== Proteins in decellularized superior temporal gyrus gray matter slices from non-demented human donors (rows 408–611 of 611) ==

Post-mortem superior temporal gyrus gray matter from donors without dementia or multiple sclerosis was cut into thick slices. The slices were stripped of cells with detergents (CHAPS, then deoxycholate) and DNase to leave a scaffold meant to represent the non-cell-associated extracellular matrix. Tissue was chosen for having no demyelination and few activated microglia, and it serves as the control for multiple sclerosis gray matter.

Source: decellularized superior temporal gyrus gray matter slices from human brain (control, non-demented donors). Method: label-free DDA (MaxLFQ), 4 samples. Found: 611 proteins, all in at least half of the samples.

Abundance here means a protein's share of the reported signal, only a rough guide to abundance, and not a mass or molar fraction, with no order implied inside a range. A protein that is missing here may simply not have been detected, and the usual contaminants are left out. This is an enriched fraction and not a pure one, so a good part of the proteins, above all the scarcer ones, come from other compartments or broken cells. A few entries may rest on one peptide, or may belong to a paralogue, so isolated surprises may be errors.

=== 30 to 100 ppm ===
* ABAT – 4-aminobutyrate aminotransferase, mitochondrial; known location: mitochondrion
* ABR – Active breakpoint cluster region-related protein; known location: cell projection and dendritic spine
* ACAA1 – 3-ketoacyl-CoA thiolase, peroxisomal; known location: peroxisome
* ACADVL – Very long-chain specific acyl-CoA dehydrogenase, mitochondrial; known location: mitochondrion
* ACTR1B – Beta-centractin; known location: cytoplasm and cytoskeleton
* ACTR3 – Actin-related protein 3; known location: cytoplasm and cytoskeleton
* ADAP1 – Arf-GAP with dual PH domain-containing protein 1; known location: nucleus and cytoplasm
* ADD3 – Gamma-adducin; known location: cytoplasm and cytoskeleton
* AGPAT4 – 1-acyl-sn-glycerol-3-phosphate acyltransferase delta; known location: endoplasmic reticulum
* AHSA1 – Activator of 90 kDa heat shock protein ATPase homolog 1; known location: cytoplasm and cytosol
* AKAP12 – A-kinase anchor protein 12; known location: cytoplasm and cell cortex
* AKR1A1 – Aldo-keto reductase family 1 member A1; known location: cytoplasm and cytosol
* AP1B1 – AP-1 complex subunit beta-1; known location: Golgi and cytoplasmic vesicle
* AP1G1 – AP-1 complex subunit gamma-1; known location: Golgi and cytoplasmic vesicle
* AP3D1 – AP-3 complex subunit delta-1; known location: cytoplasm and Golgi
* ARHGAP1 – Rho GTPase-activating protein 1; known location: cytoplasm
* ARL3 – ADP-ribosylation factor-like protein 3; known location: Golgi and cytoplasm
* ATL3 – Atlastin-3; known location: endoplasmic reticulum
* ATP2B2 – Plasma membrane calcium-transporting ATPase 2; known location: cell membrane and synapse
* ATP5PB – ATP synthase peripheral stalk subunit b, mitochondrial; known location: mitochondrion
* BIN1 – Myc box-dependent-interacting protein 1; known location: nucleus and cytoplasm
* BLVRB – Flavin reductase (NADPH); known location: cytoplasm
* CAMK1D – Calcium/calmodulin-dependent protein kinase type 1D; known location: cytoplasm and nucleus
* CAMKK2 – Calcium/calmodulin-dependent protein kinase kinase 2; known location: nucleus and cytoplasm
* CDK18 – Cyclin-dependent kinase 18
* CDS2 – Phosphatidate cytidylyltransferase 2; known location: endoplasmic reticulum
* CLASP1 – CLIP-associating protein 1; known location: cytoplasm and cytoskeleton
* CMAS – N-acylneuraminate cytidylyltransferase; known location: nucleus
* COPA – Coatomer subunit alpha; known location: cytoplasm and Golgi
* COPG1 – Coatomer subunit gamma-1; known location: cytoplasm and Golgi
* CPNE6 – Copine-6; known location: cytoplasm and cell membrane
* CRAT – Carnitine O-acetyltransferase; known location: endoplasmic reticulum and peroxisome
* CS – Citrate synthase, mitochondrial; known location: mitochondrion
* CSDE1 – Cold shock domain-containing protein E1; known location: cytoplasm and stress granule
* CSE1L – Exportin-2; known location: cytoplasm and nucleus
* CTNNA3 – Catenin alpha-3; known location: cytoplasm and cytoskeleton
* CTNND1 – Catenin delta-1; known location: cell junction and adherens junction
* CTNND2 – Catenin delta-2; known location: nucleus and cell junction
* CYFIP1 – Cytoplasmic FMR1-interacting protein 1; known location: cytoplasm and perinuclear region
* DCLK2 – Serine/threonine-protein kinase DCLK2; known location: cytoplasm and cytoskeleton
* DDX3X – ATP-dependent RNA helicase DDX3X; known location: cell membrane and nucleus
* DLAT – Dihydrolipoyllysine-residue acetyltransferase component of pyruvate dehydrogenase complex, mitochondrial; known location: mitochondrion
* DNAJA2 – DnaJ homolog subfamily A member 2; known location: membrane
* DNAJB2 – DnaJ homolog subfamily B member 2; known location: cytoplasm and nucleus
* DNAJC6 – Auxilin; known location: cytoplasmic vesicle and clathrin-coated vesicle
* DOCK1 – Dedicator of cytokinesis protein 1; known location: cytoplasm and membrane
* DYNC1I2 – Cytoplasmic dynein 1 intermediate chain 2; known location: cytoplasm and cytoskeleton
* ESYT1 – Extended synaptotagmin-1; known location: endoplasmic reticulum and cell membrane
* FAHD1 – Oxaloacetate tautomerase FAHD1, mitochondrial; known location: mitochondrion and cytoplasm
* FAM171A1 – Protein FAM171A1; known location: cell membrane
* FARSA – Phenylalanine--tRNA ligase alpha subunit; known location: cytoplasm
* FARSB – Phenylalanine--tRNA ligase beta subunit; known location: cytoplasm
* FLOT2 – Flotillin-2; known location: cell membrane and membrane
* GART – Trifunctional purine biosynthetic protein adenosine-3
* GIT1 – ARF GTPase-activating protein GIT1; known location: cytoplasm and synapse
* GNL1 – Guanine nucleotide-binding protein-like 1
* GPD2 – Glycerol-3-phosphate dehydrogenase, mitochondrial; known location: mitochondrion
* GSTP1 – Glutathione S-transferase P; known location: cytoplasm and mitochondrion
* GTF2I – General transcription factor II-I; known location: cytoplasm and nucleus
* HADH – Hydroxyacyl-coenzyme A dehydrogenase, mitochondrial; known location: mitochondrion
* HDHD2 – Haloacid dehalogenase-like hydrolase domain-containing protein 2
* HIP1 – Huntingtin-interacting protein 1; known location: cytoplasm and nucleus
* HNRNPK – Heterogeneous nuclear ribonucleoprotein K; known location: cytoplasm and nucleus
* HNRNPR – Heterogeneous nuclear ribonucleoprotein R; known location: nucleus and microsome
* HSPA4 – Heat shock 70 kDa protein 4; known location: cytoplasm
* IMPDH2 – Inosine-5'-monophosphate dehydrogenase 2; known location: cytoplasm and nucleus
* IQSEC1 – IQ motif and SEC7 domain-containing protein 1; known location: cytoplasm and nucleus
* KIF1A – Kinesin-like protein KIF1A; known location: cytoplasm and cytoskeleton
* KIF21A – Kinesin-like protein KIF21A; known location: cytoplasm and cytoskeleton
* KRAS – GTPase KRas; known location: cell membrane and endomembrane system
* LONP1 – Lon protease homolog, mitochondrial; known location: mitochondrion
* MAP2K2 – Dual specificity mitogen-activated protein kinase kinase 2; known location: cytoplasm and membrane
* MINK1 – Misshapen-like kinase 1; known location: cytoplasm and postsynaptic density
* MMS19 – MMS19 nucleotide excision repair protein homolog; known location: nucleus and cytoplasm
* MTMR2 – Phosphatidylinositol-3,5-bisphosphate 3-phosphatase MTMR2; known location: cytoplasm and early endosome membrane
* MVP – Major vault protein; known location: cytoplasm and nucleus
* MYO1E – Unconventional myosin-Ie; known location: cytoplasm and cytoskeleton
* NAP1L1 – Nucleosome assembly protein 1-like 1; known location: nucleus and melanosome
* NCL – Nucleolin; known location: nucleus and nucleolus
* NDUFS7 – NADH dehydrogenase [ubiquinone] iron-sulfur protein 7, mitochondrial; known location: mitochondrion
* NDUFV1 – NADH dehydrogenase [ubiquinone] flavoprotein 1, mitochondrial; known location: mitochondrion
* NT5E – 5'-nucleotidase; known location: cell membrane
* NTM – Neurotrimin; known location: cell membrane
* OSBPL1A – Oxysterol-binding protein-related protein 1; known location: late endosome
* OXSR1 – Serine/threonine-protein kinase OSR1; known location: cytoplasm
* PEA15 – Astrocytic phosphoprotein PEA-15; known location: cytoplasm
* PEX5L – PEX5-related protein; known location: cytoplasm and membrane
* PGRMC1 – Membrane-associated progesterone receptor component 1; known location: microsome membrane and smooth endoplasmic reticulum membrane
* PHPT1 – 14 kDa phosphohistidine phosphatase; known location: cytoplasm
* PHYHIP – Phytanoyl-CoA hydroxylase-interacting protein
* PIP4K2C – Phosphatidylinositol 5-phosphate 4-kinase type-2 gamma; known location: endoplasmic reticulum and cytoplasm
* PLCD1 – 1-phosphatidylinositol 4,5-bisphosphate phosphodiesterase delta-1
* PLCD3 – 1-phosphatidylinositol 4,5-bisphosphate phosphodiesterase delta-3; known location: membrane and cytoplasm
* PPP2R2A – Serine/threonine-protein phosphatase 2A 55 kDa regulatory subunit B alpha isoform
* PRKAG1 – 5'-AMP-activated protein kinase subunit gamma-1
* PRKCE – Protein kinase C epsilon type; known location: cytoplasm and cytoskeleton
* PSMC4 – 26S proteasome regulatory subunit 6B; known location: cytoplasm and nucleus
* PSMD2 – 26S proteasome non-ATPase regulatory subunit 2
* PTK2B – Protein-tyrosine kinase 2-beta; known location: cytoplasm and perinuclear region
* PTPA – Serine/threonine-protein phosphatase 2A activator; known location: cytoplasm and nucleus
* PURA – Transcriptional activator protein Pur-alpha; known location: nucleus
* RAB21 – Ras-related protein Rab-21; known location: endoplasmic reticulum and Golgi
* RAB23 – Ras-related protein Rab-23; known location: cell membrane and cytoplasm
* RAB35 – Ras-related protein Rab-35; known location: cell membrane and membrane
* RAP2A – Ras-related protein Rap-2a; known location: midbody and cell projection
* RNH1 – Ribonuclease inhibitor; known location: cytoplasm and nucleus
* RPLP0 – Large ribosomal subunit protein uL10; known location: nucleus and cytoplasm
* RPN2 – Dolichyl-diphosphooligosaccharide--protein glycosyltransferase subunit 2; known location: endoplasmic reticulum
* RPS2 – Small ribosomal subunit protein uS5; known location: cytoplasm and nucleus
* RPS23 – Small ribosomal subunit protein uS12; known location: cytoplasm and cytosol
* RPS7 – Small ribosomal subunit protein eS7; known location: cytoplasm and cytoskeleton
* RTCA – RNA 3'-terminal phosphate cyclase; known location: nucleus and nucleoplasm
* RTCB – RNA-splicing ligase RtcB homolog; known location: nucleus and cytoplasm
* SBF1 – Myotubularin-related protein 5; known location: cytoplasm and perinuclear region
* SDHA – Succinate dehydrogenase [ubiquinone] flavoprotein subunit, mitochondrial; known location: mitochondrion
* SDHB – Succinate dehydrogenase [ubiquinone] iron-sulfur subunit, mitochondrial; known location: mitochondrion
* SDR39U1 – Epimerase family protein SDR39U1
* SEC22B – Vesicle-trafficking protein SEC22b; known location: endoplasmic reticulum and Golgi
* SFPQ – Splicing factor, proline- and glutamine-rich; known location: nucleus and cytoplasm
* SFXN3 – Sideroflexin-3; known location: mitochondrion
* SKIC2 – Superkiller complex protein 2; known location: nucleus and cytoplasm
* SLC25A22 – Mitochondrial glutamate carrier 1; known location: mitochondrion
* SNAP91 – Clathrin coat assembly protein AP180; known location: cell membrane and membrane
* SNTA1 – Alpha-1-syntrophin; known location: cell membrane and sarcolemma
* STX1A – Syntaxin-1A; known location: cytoplasmic vesicle and secretory vesicle
* SUCLA2 – Succinate--CoA ligase [ADP-forming] subunit beta, mitochondrial; known location: mitochondrion
* SUN2 – SUN domain-containing protein 2; known location: nucleus and endosome membrane
* TARDBP – TAR DNA-binding protein 43; known location: nucleus and cytoplasm
* TBC1D9B – TBC1 domain family member 9B; known location: membrane
* TLN1 – Talin-1; known location: cell projection and ruffle membrane
* TRIM3 – Tripartite motif-containing protein 3; known location: cytoplasm and early endosome
* UBA6 – Ubiquitin-like modifier-activating enzyme 6
* VAT1 – Synaptic vesicle membrane protein VAT-1 homolog; known location: cytoplasm and mitochondrion
* VCP – Transitional endoplasmic reticulum ATPase; known location: cytoplasm and cytosol
* XPO1 – Exportin-1; known location: cytoplasm and nucleus
* XRCC5 – X-ray repair cross-complementing protein 5; known location: nucleus and nucleolus
* YWHAH – 14-3-3 protein eta

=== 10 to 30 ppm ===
* ABCA2 – ATP-binding cassette sub-family A member 2; known location: endosome membrane and lysosome
* ABCE1 – ATP-binding cassette sub-family E member 1; known location: cytoplasm and mitochondrion
* ACSL6 – Long-chain-fatty-acid--CoA ligase 6; known location: mitochondrion and peroxisome
* AFG3L2 – Mitochondrial inner membrane m-AAA protease component AFG3L2; known location: mitochondrion
* ALDH4A1 – Delta-1-pyrroline-5-carboxylate dehydrogenase, mitochondrial; known location: mitochondrion
* ARCN1 – Coatomer subunit delta; known location: cytoplasm and Golgi
* ARFGEF3 – Brefeldin A-inhibited guanine nucleotide-exchange protein 3; known location: cytoplasm and cytoplasmic vesicle
* ARHGAP44 – Rho GTPase-activating protein 44; known location: cell projection and dendritic spine
* ARHGEF2 – Rho guanine nucleotide exchange factor 2; known location: cytoplasm and cytoskeleton
* ATAD3A – ATPase family AAA domain-containing protein 3A; known location: mitochondrion
* ATAT1 – Alpha-tubulin N-acetyltransferase 1; known location: cytoplasm and membrane
* CAMK4 – Calcium/calmodulin-dependent protein kinase type IV; known location: cytoplasm and nucleus
* CHP1 – Calcineurin B homologous protein 1; known location: nucleus and cytoplasm
* CORO1A – Coronin-1A; known location: cytoplasm and cytoskeleton
* DHX9 – ATP-dependent RNA helicase A; known location: nucleus and nucleoplasm
* DNAJC11 – DnaJ homolog subfamily C member 11; known location: mitochondrion
* DOCK10 – Dedicator of cytokinesis protein 10; known location: nucleus and cytoplasm
* DTNA – Dystrobrevin alpha; known location: cytoplasm and synapse
* ECHS1 – Enoyl-CoA hydratase, mitochondrial; known location: mitochondrion
* ECPAS – Proteasome adapter and scaffold protein ECM29; known location: endoplasmic reticulum and endosome
* EIF4G2 – Eukaryotic translation initiation factor 4 gamma 2
* EIF5A – Eukaryotic translation initiation factor 5A-1; known location: cytoplasm and nucleus
* EPS15 – Epidermal growth factor receptor substrate 15; known location: cytoplasm and cell membrane
* EXOC2 – Exocyst complex component 2; known location: midbody and midbody ring
* FH – Fumarate hydratase, mitochondrial; known location: mitochondrion and cytoplasm
* FIS1 – Mitochondrial fission 1 protein; known location: mitochondrion and peroxisome
* FLOT1 – Flotillin-1; known location: cell membrane and endosome
* GNB4 – Guanine nucleotide-binding protein subunit beta-4
* HIBCH – 3-hydroxyisobutyryl-CoA hydrolase, mitochondrial; known location: mitochondrion
* HIP1R – Huntingtin-interacting protein 1-related protein; known location: cytoplasm and perinuclear region
* KCNAB2 – Voltage-gated potassium channel subunit beta-2; known location: cytoplasm and membrane
* KLC1 – Kinesin light chain 1; known location: cell projection and growth cone
* LAP3 – Cytosol aminopeptidase; known location: cytoplasm
* LRPPRC – Leucine-rich PPR motif-containing protein, mitochondrial; known location: mitochondrion and nucleus
* MTM1 – Myotubularin; known location: cytoplasm and cell membrane
* NF1 – Neurofibromin; known location: nucleus and nucleolus
* NUDCD2 – NudC domain-containing protein 2; known location: chromosome and centromere
* OXCT1 – Succinyl-CoA:3-ketoacid coenzyme A transferase 1, mitochondrial; known location: mitochondrion
* PICALM – Phosphatidylinositol-binding clathrin assembly protein; known location: cell membrane and membrane
* PPME1 – Protein phosphatase methylesterase 1
* PRKAA1 – 5'-AMP-activated protein kinase catalytic subunit alpha-1; known location: cytoplasm and nucleus
* RHOC – Rho-related GTP-binding protein RhoC; known location: cell membrane and cleavage furrow
* RHOT1 – Mitochondrial Rho GTPase 1; known location: mitochondrion
* RMDN3 – Regulator of microtubule dynamics protein 3; known location: mitochondrion and cytoplasm
* RPL6 – Large ribosomal subunit protein eL6; known location: cytoplasm and cytosol
* RPS18 – Small ribosomal subunit protein uS13; known location: cytoplasm
* SEPTIN11 – Septin-11; known location: cytoplasm and cytoskeleton
* SEPTIN5 – Septin-5; known location: cytoplasm and cytoskeleton
* SESTD1 – SEC14 domain and spectrin repeat-containing protein 1
* SLC8A2 – Sodium/calcium exchanger 2; known location: cell membrane and basolateral cell membrane
* SNX18 – Sorting nexin-18; known location: endomembrane system and endosome membrane
* SYN2 – Synapsin-2; known location: synapse
* TBCD – Tubulin-specific chaperone D; known location: cell junction and tight junction
* TMEM33 – Transmembrane protein 33; known location: endoplasmic reticulum and melanosome
* TNPO1 – Transportin-1; known location: cytoplasm and nucleus
* TRAP1 – Heat shock protein 75 kDa, mitochondrial; known location: mitochondrion
* TRIM28 – Transcription intermediary factor 1-beta; known location: nucleus
* UBR4 – E3 ubiquitin-protein ligase UBR4; known location: cytoplasm and cytoskeleton
* WDR7 – WD repeat-containing protein 7
* XPO7 – Exportin-7; known location: cytoplasm and nucleus
* YES1 – Tyrosine-protein kinase Yes; known location: cell membrane and cytoplasm

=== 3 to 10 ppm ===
* ABCB9 – ABC-type oligopeptide transporter ABCB9; known location: lysosome
* EIF3F – Eukaryotic translation initiation factor 3 subunit F; known location: cytoplasm
* FNTA – Protein farnesyltransferase/geranylgeranyltransferase type-1 subunit alpha
* KPNA1 – Importin subunit alpha-5; known location: cytoplasm and nucleus
* QARS1 – Glutamine--tRNA ligase; known location: cytoplasm and cytosol
* TMOD2 – Tropomodulin-2; known location: cytoplasm and cytoskeleton